Title: Mus musculus Ceramide synthase 2 (Cers2) [Q924Z4]

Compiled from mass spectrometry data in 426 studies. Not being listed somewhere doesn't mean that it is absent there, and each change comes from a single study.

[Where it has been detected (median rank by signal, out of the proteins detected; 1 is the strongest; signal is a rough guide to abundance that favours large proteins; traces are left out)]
  lung adenocarcinoma cells; no. 510 of 5500 (1 study)
  J774A.1 cells; no. 600 of 5900 (1 study)
  cancer-associated fibroblasts; no. 730 of 5500 (1 study)
  superior mesenteric artery; no. 490 of 2400 (1 study)
  splenic red pulp macrophages; no. 890 of 6400 (1 study)
  BMA3.1A7 cells; no. 860 of 5500 (1 study)
  Paneth cells (Mus musculus with Salmonella enterica); no. 800 of 4600 (1 study)
  Hoxb8-derived neutrophils; no. 770 of 3900 (1 study)
  Hepa 1-6 cells; no. 1100 of 7800 (1 study)
  IMG microglial cells; no. 1100 of 7700 (2 studies, 1100 to 1200)
  pancreatic cancer cells; no. 1100 of 7100 (1 study)
  Paneth cells; no. 900 of 4600 (1 study)
  Hoxb8 progenitor cells; no. 960 of 4800 (1 study)
  BV-2 cells; no. 1100 of 6200 (3 studies, 770 to 1200)
  spinal cord macrophages; no. 1300 of 8400 (1 study)
  MIN6 cells; no. 1300 of 8300 (1 study)
  cultured microglia; no. 1300 of 7000 (1 study)
  gonadal white adipocytes; no. 1300 of 7600 (1 study)
  γδT17 cells; no. 1200 of 6100 (1 study)
  sciatic nerve; no. 1200 of 6400 (5 studies, 900 to 2500)
  spinal cord; no. 1200 of 5300 (2 studies, 800 to 1500)
  macrophages; no. 1200 of 5500 (2 studies, 1100 to 1300)
  tenocytes; no. 1300 of 6200 (1 study)
  small cell lung cancer cells; no. 1300 of 5700 (1 study)
  Th2 cells; no. 1400 of 7100 (1 study)
  liver; no. 1200 of 5000 (80 studies, middle half 1000 to 1600)
  bone marrow; no. 1500 of 7600 (2 studies)
  GT1-7 cells; no. 1100 of 3700 (1 study)
  marginal zone B cells; no. 1200 of 4900 (1 study)
  splenic marginal zone B cells; no. 1200 of 4900 (1 study)
  spinal cord neural stem cells; no. 1300 of 5400 (1 study)
  hematopoietic progenitor cells; no. 1400 of 6600 (1 study)
  immortalized macrophages; no. 1300 of 4900 (1 study)
  mIMCD-3 cells; no. 1200 of 4700 (1 study)
  dorsal root ganglion; no. 1600 of 7900 (3 studies, 1600 to 2600)
  visceral adipose tissue; no. 1700 of 8700 (1 study)
  spinal cord stem cell cultures; no. 1300 of 4900 (1 study)
  RAW264.7 cells; no. 1400 of 5300 (3 studies, 630 to 1700)
  subcutaneous adipose tissue; no. 1800 of 8700 (1 study)
  osteoclasts; no. 1100 of 3400 (1 study)
  podocytes; no. 1400 of 5500 (2 studies, 1300 to 1500)
  embryonic fibroblasts; no. 1500 of 5500 (21 studies, middle half 1300 to 1900)
  Hoxb8-derived macrophages; no. 1400 of 5100 (2 studies, 1000 to 1800)
  Pfa1 cells; no. 1300 of 4100 (1 study)
  preosteoclasts; no. 1500 of 5600 (1 study)
  intestinal crypts; no. 1300 of 3800 (2 studies, 910 to 1600)
  liver-recruited macrophages; no. 1400 of 4600 (1 study)
  immortalized bone marrow-derived macrophages; no. 1500 of 5100 (3 studies, 880 to 2100)
  bone marrow-derived macrophages; no. 1400 of 4300 (12 studies, middle half 1100 to 1700)
  cardiac endothelial cells; no. 1000 of 2100 (1 study)
  B16-F10 cells; no. 1900 of 7400 (1 study)
  adipose tissue; no. 1800 of 6500 (1 study)
  ileum; no. 1800 of 6100 (1 study)
  Neuro-2a cells; no. 1900 of 6900 (3 studies, 830 to 1900)
  kidney tubules; no. 1800 of 6100 (2 studies, 1400 to 2100)
  blood myeloid cells; no. 1800 of 6000 (1 study)
  fetal liver HSPCs; no. 1400 of 3800 (1 study)
  primary hepatocytes; no. 1600 of 4900 (2 studies, 930 to 2400)
  lung; no. 1900 of 6300 (13 studies, middle half 1400 to 2600)
  bone marrow-derived macrophages (Mus musculus with Mycobacterium avium); no. 1100 of 2100 (1 study)
  bone marrow-derived dendritic cells; no. 1300 of 2900 (2 studies, 1200 to 1300)
  small intestine; no. 1900 of 6000 (2 studies, 1400 to 2300)
  leukemia stem cells; no. 1900 of 6100 (2 studies, 1800 to 1900)
  microglia; no. 1900 of 6000 (9 studies, middle half 1600 to 3000)
  lung tumor-derived cells; no. 1000 of 1800 (1 study)
  alveolar type 2 cells; no. 1500 of 3700 (1 study)
  lymph node fibroblastic reticular cells; no. 1300 of 2800 (1 study)
  brown adipose tissue; no. 1800 of 5300 (6 studies, 1400 to 2200)
  glomeruli; no. 2400 of 9700 (1 study)
  colon epithelium (Mus musculus with Citrobacter rodentium); no. 2000 of 6300 (1 study)
  calvarial osteoblasts; no. 1700 of 4800 (1 study)
  lineage-negative bone marrow cells; no. 1600 of 4000 (1 study)
  AML12 cells; no. 1600 of 4100 (3 studies, 910 to 1700)
  RAW264.7 cells (Mus musculus with Streptococcus suis); no. 1300 of 2800 (1 study)
  C2C12 cells; no. 2000 of 6100 (2 studies, 990 to 3000)
  Ba/F3 cells; no. 1900 of 5300 (2 studies, 1200 to 2500)
  colon; no. 2300 of 8200 (4 studies, 1800 to 2600)
  MutuDC cells; no. 2100 of 6400 (1 study)
  blastocyst; no. 1700 of 4400 (3 studies, 1500 to 2000)
  glomerular endothelial cells; no. 1700 of 4000 (1 study)
  bone marrow-derived dendritic cells (Mus musculus with Murine coronavirus); no. 1300 of 2600 (1 study)
  B16 cells; no. 2000 of 5600 (1 study)
  natural killer cells; no. 1800 of 4600 (2 studies, 1700 to 1900)
  brain endothelial cells; no. 1900 of 4900 (4 studies, 1700 to 3600)
  LM3 cells; no. 2100 of 5800 (1 study)
  bone marrow inflammatory monocytes; no. 2200 of 6700 (1 study)
  bEnd.3 cells; no. 2000 of 5300 (2 studies)
  gastric epithelial cells; no. 1800 of 4400 (1 study)
  lung tumor; no. 2100 of 5500 (1 study)
  NIH-3T3 cells; no. 2000 of 5300 (6 studies, 740 to 3700)
  mesangial cells; no. 1600 of 3500 (1 study)
  C2C12 myotubes; no. 2000 of 5400 (2 studies, 2000 to 2100)
  primary myoblasts; no. 2000 of 5000 (2 studies, 1400 to 2600)
  NCU10K cells; no. 1700 of 3600 (1 study)
  CT26 cells; no. 1300 of 2100 (1 study)
  small intestine epithelium; no. 2000 of 4900 (1 study)
  peritoneal macrophages; no. 2400 of 6800 (1 study)
  Y1 cells; no. 1700 of 3400 (1 study)
  CD8+ T cells; no. 2400 of 6700 (12 studies, middle half 2000 to 2700)
  proximal colon; no. 2200 of 5900 (1 study)
  subcutaneous white adipose tissue; no. 2300 of 6100 (3 studies, 2000 to 3800)
  pancreas; no. 2600 of 7400 (2 studies, 2100 to 3000)
  hepatocytes; no. 2200 of 5300 (4 studies, 1100 to 2700)
  kidney glomerulus; no. 2800 of 8800 (1 study)
  intestinal organoids; no. 2000 of 4600 (3 studies, 1500 to 2100)
  TtT/GF cells; no. 1300 of 2000 (1 study)
  thoracic aorta; no. 2700 of 7900 (1 study)
  muscle stem cells; no. 2300 of 5900 (2 studies, 2200 to 2500)
  circle of Willis; no. 1900 of 4000 (1 study)
  activated B cells; no. 2700 of 7800 (2 studies, 2600 to 2900)
  CD4+ T cells; no. 2600 of 7100 (5 studies, 1600 to 4200)
  Th17 cells; no. 1700 of 3100 (1 study)
  CLU177 cells; no. 2000 of 4100 (1 study)
  cytotoxic T cells; no. 2600 of 6600 (5 studies, 2100 to 3100)
  blood basophils; no. 1900 of 3700 (1 study)
  late 1-cell embryo; no. 2300 of 5200 (2 studies, 1800 to 2800)
  gonadal adipose tissue; no. 2600 of 6400 (1 study)
  MEF cells; no. 2300 of 5100 (1 study)
  spleen; no. 2800 of 7500 (9 studies, middle half 2500 to 3300)
  distal colon; no. 2500 of 6000 (1 study)
  pancreatic islets; no. 2700 of 7200 (4 studies, 2600 to 2800)
  naive CD8+ T cells; no. 2100 of 4300 (1 study)
  Pfa1 embryonic fibroblasts; no. 1700 of 2800 (1 study)
  forebrain excitatory neurons; no. 2200 of 4700 (1 study)
  lung fibroblasts; no. 2700 of 7100 (1 study)
  granulosa cells; no. 1800 of 3200 (1 study)
  jejunum; no. 2900 of 7600 (2 studies, 2700 to 3100)
  intestinal epithelial cells; no. 2800 of 7300 (1 study)
  late 2-cell embryo; no. 2400 of 5200 (2 studies, 1900 to 2900)
  liver endothelial cells; no. 2100 of 4100 (1 study)
  fibroblasts; no. 2700 of 6400 (2 studies, 2500 to 2900)
  kidney; no. 2400 of 5200 (24 studies, middle half 1800 to 2800)
  muscle satellite cells; no. 1800 of 2700 (1 study)
  cerebellum; no. 2700 of 6500 (2 studies, 2000 to 3400)
  activated CD4+ T cells; no. 2400 of 4800 (1 study)
  MII oocytes; no. 2500 of 5200 (2 studies, 2400 to 2600)
  brainstem; no. 2400 of 5000 (2 studies, 1400 to 3400)
  ovary; no. 2900 of 6900 (2 studies, 2700 to 3000)
  cortical GFP-negative cells; no. 2400 of 4700 (1 study)
  large intestine; no. 3000 of 7300 (1 study)
  colon epithelial cells; no. 2700 of 5800 (4 studies, 1600 to 3600)
  reprogrammed hepatocytes; no. 2200 of 3800 (1 study)
  T cells; no. 2900 of 6800 (2 studies, 2200 to 3700)
  AML cells; no. 2700 of 5600 (1 study)
  corpus callosum; no. 2400 of 4500 (1 study)
  peritoneal exudate cells; no. 2500 of 4700 (1 study)
  intestine; no. 3200 of 8000 (1 study)
  lens; no. 2000 of 3200 (1 study)
  astrocytes; no. 3000 of 6800 (2 studies, 2300 to 3700)
  forebrain; no. 3100 of 7600 (1 study)
  peritoneal mast cells; no. 2500 of 4700 (1 study)
  lung neutrophils; no. 2400 of 4000 (2 studies, 2200 to 2600)
  stomach; no. 3300 of 7700 (2 studies, 2500 to 4200)
  bone marrow neutrophils; no. 2400 of 4000 (3 studies, 2100 to 2800)
  spleen B cells; no. 2900 of 5900 (2 studies, 2800 to 3100)
  epididymal white adipose tissue; no. 2800 of 5500 (4 studies, 1800 to 3100)
  thymus; no. 3400 of 7800 (3 studies, 2000 to 4900)
  lymph node T cells; no. 3300 of 7000 (1 study)
  embryo; no. 2900 of 5400 (2 studies, 2500 to 3300)
  ML-1 cells; no. 3300 of 7000 (1 study)
  blood progenitor cells; no. 3600 of 8300 (1 study)
  cardiomyocytes; no. 3100 of 5800 (2 studies, 2400 to 3800)
  testis; no. 3600 of 7800 (2 studies, 3300 to 3900)
  pericytes; no. 2900 of 5000 (1 study)
  hippocampus; no. 3500 of 7300 (4 studies, 2200 to 5600)
  glomerulus; no. 3300 of 6100 (3 studies, 1700 to 3500)
  activated splenocytes; no. 3000 of 5000 (1 study)
  KP-1 cells; no. 2500 of 3600 (1 study)
  cerebral cortex; no. 3600 of 7200 (3 studies, 1700 to 5400)
  T-cell blasts; no. 2700 of 4100 (1 study)
  embryonic stem cells; no. 3200 of 5700 (13 studies, middle half 2600 to 4000)
  MH22a cells; no. 3400 of 6300 (1 study)
  sperm; no. 2800 of 4200 (3 studies, 1400 to 3100)
  nucleus pulposus; no. 2800 of 4300 (1 study)
  skin fibroblasts; no. 3200 of 5400 (1 study)
  alveolar macrophages; no. 2800 of 4000 (1 study)
  E0771 cells; no. 3500 of 6000 (1 study)
  mini-oocytes; no. 3500 of 6000 (1 study)
  NSC-34 cells; no. 3600 of 6300 (1 study)
  pancreatic epithelial cells; no. 3400 of 5400 (1 study)
  pluripotent stem cells; no. 3900 of 7000 (1 study)
  thalamus; no. 4400 of 8800 (1 study)
  calvaria; no. 3200 of 4600 (1 study)
  left ventricle; no. 3300 of 4800 (1 study)
  LLC cells; no. 3600 of 5500 (1 study)
  pancreatic cancer organoids; no. 3500 of 5100 (1 study)
  embryo head; no. 4200 of 7400 (1 study)
  striatum; no. 4500 of 8300 (2 studies, 3000 to 6100)
  head; no. 3900 of 5800 (1 study)
  cortical neurons; no. 4000 of 6000 (1 study)
  brain; no. 4500 of 7400 (7 studies, 1900 to 6500)
  heart; no. 4200 of 6500 (3 studies, 2200 to 4900)
  N9 microglia; no. 4200 of 6300 (1 study)
  B cells; no. 4300 of 6800 (2 studies, 3400 to 5200)
  spermatogonia; no. 4700 of 7300 (1 study)
  cortical astrocytes; no. 4500 of 6500 (1 study)
  liver sinusoidal endothelial cells; no. 4500 of 6500 (1 study)
  retina; no. 5000 of 7700 (1 study)
  anterior presomitic mesoderm; no. 5200 of 7800 (1 study)
  somites; no. 5300 of 7800 (1 study)

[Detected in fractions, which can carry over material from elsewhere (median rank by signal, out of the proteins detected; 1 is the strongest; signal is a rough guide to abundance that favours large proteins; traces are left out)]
  J774 macrophages, light membranes; no. 190 of 3100 (1 study)
  bone marrow, membranes; no. 640 of 8500 (1 study)
  GT1-7 cells, mitochondria; no. 470 of 3400 (1 study)
  lung, extracellular vesicles; no. 480 of 2600 (1 study)
  liver, mitochondria; no. 460 of 2400 (2 studies, 360 to 560)
  adipocytes, extracellular vesicles; no. 400 of 1800 (1 study)
  C2C12 cells, cytoplasm; no. 870 of 6900 (1 study)
  small intestinal epithelial cells, membranes; no. 840 of 6400 (1 study)
  GT1-7 cells, light organelle pellet; no. 630 of 3500 (1 study)
  liver, post-nuclear supernatant; no. 720 of 3800 (1 study)
  liver, cytoplasm; no. 1000 of 6600 (1 study)
  iKras PDAC cells, OOPS organic phase; no. 760 of 2600 (1 study)
  RAW264.7 cells, phagosomes; no. 830 of 2800 (1 study)
  liver, membranes; no. 960 of 3500 (1 study)
  mesothelial cells, membranes; no. 1700 of 6000 (1 study)
  liver, nuclear extract; no. 1900 of 6500 (1 study)
  brain microvessels, microvascular fragments; no. 2300 of 9100 (1 study)

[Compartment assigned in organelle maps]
  endoplasmic reticulum and golgi apparatus; E14TG2a cells

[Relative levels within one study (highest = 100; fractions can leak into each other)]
  liver 100, kidney 49, brain 19
  lung 100, kidney 88, thymus 46, spleen 43
  blastocyst 100, morula 83, late 1-cell embryo 71, 4-cell embryo 58, down to MII oocytes 48
  BV-2 cells 100, cultured microglia 90, microglia 45
  cerebellum 100, hippocampus 72, cerebral cortex 42
  liver 100, kidney 44, brain 21
  liver 100, small intestine 90, spleen 90, bone marrow 90, down to brain 29
  dorsal root ganglion 100, sciatic nerve 67, dorsal spinal cord 59, paw skin 11
  fractions of neural stem cells: nucleus 100, whole 98, cytosol 35
  fractions of 4T1 cells: blebbisomes 100, 2800 g pellet 66, large extracellular vesicles 32, motile vesicles 30

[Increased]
  primary B cells from mouse lymph nodes, activated in culture; LPS + IL-4 stimulation vs naive: 2.6x (n=3)
  CD19+ B cells sorted from lymph nodes of adult C57BL/6 mice; LPS and IL-4 (24 h) vs naive: 2x (n=3)
  B cells purified from lymph nodes of adult C57BL/6 mice; anti-CD40 + IL-4 (40 h) vs naive: 1.9x (n=3)
  B cells purified from lymph nodes of adult C57BL/6 mice; anti-IgM (40 h) vs naive: 1.9x (n=3)
  B cells purified from lymph nodes of adult C57BL/6 mice; anti-IgM + anti-CD40 (40 h) vs naive: 1.7x (n=3)
  B cells purified from lymph nodes of adult C57BL/6 mice; anti-IgM + anti-CD40 + IL-4 (40 h) vs naive: 2.2x (n=3)
  B cells purified from lymph nodes of adult C57BL/6 mice; anti-IgM + IL-4 (40 h) vs naive: 1.8x (n=3)
  blastocysts from C57BL/6J female x PWK/PhJ male mice, cultured in vitro from 8-cell embryos vs full-grown oocytes of C57BL/6J female mice; blastocyst vs full-grown oocyte: quantified only in Blastocyst (n=2)
  cytoplasmic fraction of bone marrow cells from INR leukemic mice co-cultured with bone marrow endothelial cells; Compound 27 Elovl1 inhibitor (5 days) vs vehicle: 1.7x (n=3)
  sorted CD45-intermediate B220-intermediate IgM-negative pro- and pre-B cell precursors from bone marrow of mice; leukemia with heterozygous mutant IL7R vs control pro/pre-B cells: quantified only in IL7R het leukemia (n=3)
  sorted CD45-intermediate B220-intermediate IgM-negative pro- and pre-B cell precursors from bone marrow of mice; leukemia with homozygous mutant IL7R vs control pro/pre-B cells: quantified only in IL7R hom leukemia (n=3)
  brain of C57BL/6J mice; 4 weeks vs 1 week of age: 1.6x (n=9)
  primary CD4+ T cells from mice transduced with an empty vector; CD3/CD28 activation for 24 h vs non-stimulated, empty vector: 1.8x (n=4)
  primary CD4+ T cells from mice transduced with an empty vector; CD3/CD28 activation for 48 h vs non-stimulated, empty vector: 2.1x (n=4)
  isolated colonic epithelial cells of mice; epithelial Dhps deletion vs floxed control, both infected with Citrobacter rodentium: 1.8x (n=3)
  EpCAM+ colonic epithelial cells sorted from distal colon of C57BL/6 mice; wild-type C. rodentium-attached cells (6 dpi) vs uninfected: 1.7x (n=3)
  EpCAM+ colonic epithelial cells sorted from distal colon of C57BL/6 mice; CRM12 C. rodentium-attached cells (6 dpi) vs uninfected: 1.7x (n=3)
  mouse embryonic fibroblasts and early iPSC colonies during reprogramming with Yamanaka factors; CYLD-deficient vs wild-type, day 3 of reprogramming: 2.1x (n=3)
  mouse embryonic fibroblasts and early iPSC colonies during reprogramming with Yamanaka factors; CYLD-deficient vs wild-type, day 4 of reprogramming: 1.8x (n=3)
  mouse CCE embryonic stem cells; Lsd1 knockout vs wild type: 1.3x (n=4)
  neutrophils differentiated from mouse Hoxb8 cells for 4 days vs mouse Hoxb8 cell-derived progenitors, before differentiation; day 4 neutrophils vs day 0 progenitors, control cells: 1.5x (n=3)
  intestinal epithelial cells isolated from the colon of mice; wild-type Citrobacter rodentium infection vs uninfected: 1.4x (n=2)
  mouse kidney medullary (KM) cells; ethanol vs untreated, in Bbs4 knockout cells: quantified only in Bbs4 KO EtOH (n=3)
  liver of male C57BL/6 mice; NPLC0393 vs no NPLC0393, both with CCl4: 1.5x (n=3)
  cultured primary mouse mast cells; IgE and IL-33 vs untreated: 1.5x (n=4)
  cultured primary mouse mast cells; IgE, IL-4 and IL-33 vs untreated: 2.2x (n=4)
  oocyte-like cells (mini-oocytes) induced in culture from mouse embryonic stem cells vs fully grown oocytes collected from ovaries of mice; 4F mini-oocytes (day 21) vs in vivo fully grown oocytes: 1.8x (n=3)
  oocyte-like cells (mini-oocytes) induced in culture from mouse embryonic stem cells vs fully grown oocytes collected from ovaries of mice; 8F mini-oocytes (day 21) vs in vivo fully grown oocytes: 3.7x (n=3)
  primary hepatocytes isolated from liver of adult male C57BL/6NTac mice and 2D-cultured vs liver of adult male C57BL/6NTac mice; 24 h 2D culture of primary hepatocytes vs whole liver: 2.3x (n=8)
  right ventricle of mice; Pkp2 conditional knockout vs control: 1.5x (n=5)
  right ventricle of adult mice; high-fat diet, L-NAME and chronic hypoxia vs standard chow diet: 1.7x (n=4)
  sorted male germ cells from mouse testis; zygotene vs leptotene spermatocytes: 5.1x (n=3)
  sorted male germ cells from mouse testis; early pachytene vs zygotene spermatocytes: 5.2x (n=3)

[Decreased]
  adipocyte-derived extracellular vesicles from epididymal white adipose tissue of male C57BL/6J mice, isolated by ultracentrifugation; obese vs lean mice, ultracentrifugation-isolated AdEVs: 1.8x (n=4)
  crude synaptic vesicle fraction from brains of mice; 3 months vs 1 month old, wild type: 2x (n=3)
  C2C12 mouse myoblast cells; Zbed6 knockout vs wild type: 1.9x
  CD8 T cells sorted from lymph nodes of P14 TCR-transgenic mice after in vitro peptide stimulation; PD184352 (2 uM) vs no inhibitor, both GP33-stimulated for 24 h: 1.9x (n=3)
  cultured mouse cells with mutant ZNG1 vs cultured mouse cells with wild-type ZNG1; ZNG1 mutant vs wild type, both with Beng50: 1.6x (n=4)
  mouse embryonic fibroblasts and early iPSC colonies during reprogramming with Yamanaka factors; day 3 vs day 0 of reprogramming, wild-type: 2.4x (n=3)
  mouse embryonic stem cell-derived gastruloids; 48 h vs 0 h: 1.7x (n=3)
  immortalized mouse macrophages with CRISPR MARCKS knockout; LPS (24 h) vs untreated, in MARCKS knockout cells: 1.6x (n=3)
  liver of C57BL/6N-background mice; Apc/Smad4 intestinal cancer cachexia vs wild-type littermates, females: 1.7x (n=2)
  liver of C57BL/6N-background mice; Apc/Smad4 intestinal cancer cachexia vs wild-type littermates, males: 1.4x (n=2)
  mouse MH22a hepatoma cells; tirapazamine-resistant subline (kept in 5 µM tirapazamine) vs parental line: 1.7x (n=3)
  CD11b-positive microglia isolated from cerebrum of mice; APP NL-G-F knock-in vs wild type, 12 months old: 1.6x (n=3)
  sciatic nerve of C57BL/6J mice; 14-week-old vs 4-week-old females: 2x (n=3)
  sciatic nerve of 4-week-old male mice; spared nerve injury vs sham surgery, 14 days after: 1.5x (n=6)
  sorted male germ cells from mouse testis; early diplotene vs late pachytene spermatocytes: 2.6x (n=3)

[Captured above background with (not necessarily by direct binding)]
  streptavidin pull-downs of V5-FZD4-BioID from mouse bEnd.3 brain endothelial cells vs streptavidin pull-downs of GFP-BioID from mouse bEnd.3 brain endothelial cells; FZD4-BioID pull-down vs GFP-BioID pull-down: 2.6x (n=2)
  streptavidin pull-downs of biotinylated proteins from BV-2 mouse microglia expressing TurboID alone vs streptavidin pull-downs of biotinylated proteins from untransduced BV-2 mouse microglia; TurboID-expressing cells vs untransduced cells, both with biotin and PBS: quantified only in TurboID PBS (n=3)
  anti-CerS2 immunoprecipitates from liver of mice; anti-CerS2 immunoprecipitation from wild-type vs CerS2-null liver: 31x (n=9)

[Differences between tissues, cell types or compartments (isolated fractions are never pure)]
  Mus musculus; brain capillary fraction vs whole brain lysate: 6.1x higher (n=4)
  Mus musculus; isolated brain endothelial cells vs full brain tissue: 4.7x higher (n=4)
  Mus musculus; dorsal spinal cord vs dorsal root ganglia: 1.7x lower (n=6)
  Mus musculus; kidney vs brain: 2x higher (n=2)
  Mus musculus nuclear extract; kidney vs liver, ZT4: 3.2x lower (n=3)
  Mus musculus nuclear extract; kidney vs liver, ZT7: 3.9x lower (n=3)
  Mus musculus; liver vs brain: 5.2x higher (n=2)
  Mus musculus; liver vs brain: 4.7x higher (n=2)
  mouse neural stem cells; nucleus vs cytosol: 2.8x higher (n=4)

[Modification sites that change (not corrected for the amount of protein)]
  S341 phosphorylation (Q924Z4): mouse Ba/F3 pro-B cells expressing JAK2; JAK2 V617F vs wild-type JAK2, both untreated: 7.8x higher (n=4)
  S341 phosphorylation (Q924Z4): mouse Ba/F3 pro-B cells expressing JAK2; EPO vs untreated, wild-type JAK2: 4.2x higher (n=4)
  S341 phosphorylation (Q924Z4): mouse Ba/F3 pro-B cells expressing JAK2 V617F; Ybx1 shRNA knockdown vs non-targeting shRNA: 2.9x higher (n=4)
  S341 phosphorylation (Q924Z4): mouse embryonic stem cells (E14TG2a) differentiated towards epiblast-like cells; 72 h of epiblast-like cell induction vs untreated: quantified only in 72 h (n=4)
  S348 phosphorylation (Q924Z4): mouse Ba/F3 pro-B cells expressing JAK2; JAK2 V617F vs wild-type JAK2, both untreated: 3.9x higher (n=4)
  S349 phosphorylation (Q924Z4): mouse Ba/F3 pro-B cells expressing JAK2 V617F; Ybx1 shRNA knockdown vs non-targeting shRNA: 2.1x higher (n=4)
  T346 phosphorylation (Q924Z4): mouse Ba/F3 pro-B cells expressing JAK2; JAK2 V617F vs wild-type JAK2, both untreated: 2.2x higher (n=4)
  T346 phosphorylation (Q924Z4): mouse Ba/F3 pro-B cells expressing JAK2; EPO vs untreated, wild-type JAK2: 8x higher (n=4)
  T346 phosphorylation (Q924Z4): mouse Ba/F3 pro-B cells expressing JAK2; ruxolitinib and EPO vs EPO alone, wild-type JAK2: 1.7x lower (n=4)